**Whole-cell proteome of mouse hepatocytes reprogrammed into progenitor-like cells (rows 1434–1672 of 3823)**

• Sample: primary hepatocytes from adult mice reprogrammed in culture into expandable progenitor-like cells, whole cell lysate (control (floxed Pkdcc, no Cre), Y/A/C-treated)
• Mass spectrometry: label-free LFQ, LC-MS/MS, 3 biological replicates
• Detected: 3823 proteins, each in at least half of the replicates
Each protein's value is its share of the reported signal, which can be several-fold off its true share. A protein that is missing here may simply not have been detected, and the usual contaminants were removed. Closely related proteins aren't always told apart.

Clpx: 86 ppm; Dap3: 86 ppm; Parp3: 86 ppm; Ces1c: 86 ppm; Gmds: 86 ppm; Sec11a: 86 ppm; Smu1: 86 ppm; Camk2d: 86 ppm; Hnrnph2: 86 ppm; Rbbp4: 86 ppm; Sptbn2: 85 ppm; Ubqln1: 85 ppm; Plin2: 85 ppm; Map1s: 85 ppm; Vps18: 85 ppm; Vps4b: 85 ppm; Snrnp40: 84 ppm; Pdxk: 84 ppm; Atxn2l: 84 ppm; Plxnb2: 84 ppm; Stub1: 84 ppm; Mbnl2: 84 ppm; Fkbp1a: 84 ppm; Nploc4: 84 ppm.
Cask: 83 ppm; Sub1: 83 ppm; Trip6: 83 ppm; Zmpste24: 83 ppm; Ctbp1: 83 ppm; Ssbp1: 83 ppm; Prpf40a: 83 ppm; Arf6: 83 ppm; Cpsf6: 83 ppm; Pitpnb: 82 ppm; Fat1: 82 ppm; Akr1c14: 82 ppm; Rbm39: 82 ppm; Hmox1: 82 ppm; Gdf15: 82 ppm; Top1: 82 ppm; Safb: 82 ppm; Ppox: 82 ppm; Fam136a: 82 ppm; Dnajc3: 82 ppm; Rer1: 82 ppm; Mix23: 81 ppm; Cox6c: 81 ppm; Pir: 81 ppm.
Ilvbl: 81 ppm; Flot1: 81 ppm; Rab1b: 81 ppm; Wbp2: 81 ppm; Cops6: 81 ppm; Myo1e: 81 ppm; Nudt21: 80 ppm; G3bp2: 80 ppm; Col4a1: 80 ppm; Vapb: 80 ppm; Gcsh: 80 ppm; Pik3ap1: 80 ppm; Nme4: 80 ppm; Prmt5: 80 ppm; Adi1: 79 ppm; Spryd4: 79 ppm; Armc10: 79 ppm; P2rx4: 79 ppm; Aass: 79 ppm; Dnase2: 79 ppm; Ufd1: 79 ppm; Tpmt: 79 ppm; Cops3: 78 ppm; Igfbp7: 78 ppm.
Sec24b: 78 ppm; Eif3g: 78 ppm; Ehd1: 78 ppm; Enpep: 78 ppm; Arfgap2: 78 ppm; Ewsr1: 78 ppm; Myo1d: 78 ppm; Raly: 78 ppm; Uqcrq: 77 ppm; Isyna1: 77 ppm; Tmed2: 77 ppm; Chchd6: 77 ppm; Diablo: 77 ppm; Plat: 76 ppm; Eif3k: 76 ppm; Rnps1: 76 ppm; Bag2: 76 ppm; Bin1: 76 ppm; Pnn: 75 ppm; Commd9: 75 ppm; Tm9sf3: 75 ppm; Lyplal1: 75 ppm; Nhlrc3: 75 ppm; Rab18: 75 ppm.
Lcn2: 75 ppm; Hmga1: 75 ppm; Grb2: 75 ppm; Abcb7: 75 ppm; Mrps5: 75 ppm; Ptcd3: 75 ppm; Skp1: 74 ppm; U2surp: 74 ppm; Sec61b: 74 ppm; Snx5: 74 ppm; Supt16h: 74 ppm; Gpx4: 74 ppm; Sbds: 74 ppm; Snrpa: 74 ppm; Cdk4: 74 ppm; Aak1: 73 ppm; Ufc1: 73 ppm; Oxr1: 73 ppm; Mlec: 73 ppm; Atox1: 73 ppm; Mprip: 73 ppm; Cxadr: 73 ppm; Uqcr10: 73 ppm; Tnpo3: 73 ppm.
Uba3: 72 ppm; Dazap1: 72 ppm; Akr1c12: 72 ppm; Crat: 72 ppm; Dync1li2: 72 ppm; Thumpd1: 72 ppm; Ccar1: 72 ppm; Dynll1: 72 ppm; Cul3: 72 ppm; Mmut: 71 ppm; Amt: 71 ppm; Tomm40: 71 ppm; Cdh6: 71 ppm; Acyp1: 71 ppm; Tmx3: 71 ppm; Nt5c2: 71 ppm; Mthfd2: 71 ppm; C1s1: 71 ppm; Nme3: 71 ppm; Ube2d3/Ube2d2: 71 ppm; Enah: 71 ppm; Smc1a: 71 ppm; Ncln: 71 ppm; Palmd: 71 ppm.
Ugt2b17: 71 ppm; Uckl1: 71 ppm; Kpna4: 71 ppm; Prkag1: 71 ppm; Scamp3: 71 ppm; Prkaa1: 71 ppm; Ptbp3: 71 ppm; Fnta: 70 ppm; Sntb2: 70 ppm; Vbp1: 70 ppm; Cdv3: 70 ppm; Nudt4/Nudt11/Nudt10: 70 ppm; Coq9: 70 ppm; Ctps2: 70 ppm; Capg: 70 ppm; Idi1: 70 ppm; Gcat: 69 ppm; Cyb5r1: 69 ppm; Eef1e1: 69 ppm; Lsm6: 69 ppm; Pfdn2: 69 ppm; Ebp: 69 ppm; Cmc1: 69 ppm; Shtn1: 69 ppm.
Letm1: 69 ppm; Tsg101: 69 ppm; Cpne1: 69 ppm; Cnbp: 69 ppm; Ppp2r5d: 69 ppm; Pals2: 69 ppm; Ubtf: 68 ppm; Hagh: 68 ppm; Prps1l1: 68 ppm; Lsm8: 68 ppm; Prpf6: 68 ppm; Gpd1l: 68 ppm; Tcea1: 67 ppm; Chchd2: 67 ppm; Psip1: 67 ppm; Adh1: 67 ppm; Btf3l4: 67 ppm; Edf1: 67 ppm; Pycr3: 67 ppm; Ranbp3: 67 ppm; Agk: 66 ppm; Nceh1: 66 ppm; Sec63: 66 ppm; Ltn1: 66 ppm, detected in 2 of 3.
Nqo1: 66 ppm; Ndufa13: 66 ppm; Nfu1: 66 ppm; Cnot1: 66 ppm; Snrpa1: 65 ppm; Dpy30: 65 ppm; Eif3j1/Eif3j2: 65 ppm; Msra: 65 ppm; Smad2: 65 ppm; Abcf1: 65 ppm; Pfkm: 65 ppm; Tmed5: 65 ppm; Septin8: 65 ppm; Nudt5: 65 ppm; Bckdk: 64 ppm; Casp3: 64 ppm; Mlycd: 64 ppm; Cyp51a1: 64 ppm; Glyr1: 64 ppm; Rabggta: 64 ppm; Tnks1bp1: 64 ppm; Lss: 64 ppm; Rae1: 64 ppm; Ptms: 64 ppm.
Mrpl37: 64 ppm; Pgpep1: 64 ppm; Rcn2: 64 ppm; Sdhd: 64 ppm; Stard10: 64 ppm; Emd: 64 ppm; Atad1: 64 ppm; Cpped1: 63 ppm; Commd3: 63 ppm; Pdk3: 63 ppm; Jup: 63 ppm; Adprs: 63 ppm; Cops5: 63 ppm; Pdcd5: 63 ppm; Lin7c: 63 ppm; Snw1: 63 ppm; Cherp: 63 ppm; Xrcc5: 63 ppm; Nrdc: 63 ppm; Neu1: 63 ppm; Xrn2: 62 ppm; Vcam1: 62 ppm; Pnpo: 62 ppm.